Aedes aegypti 5571735 Mitochondrial cytochrome c oxidase subunit VIC

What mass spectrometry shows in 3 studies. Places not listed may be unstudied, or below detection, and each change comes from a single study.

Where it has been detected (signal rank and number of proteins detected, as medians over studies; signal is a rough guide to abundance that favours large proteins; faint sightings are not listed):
• adult female: no. 51 of 450 (1 study)
• larva: no. 150 of 860 (1 study)
• midgut: no. 650 of 2900 (1 study)
• testis (Aedes aegypti with Wolbachia pipientis): no. 780 of 2400 (1 study)
• embryo (Aedes aegypti with Wolbachia pipientis): no. 620 of 1000 (1 study)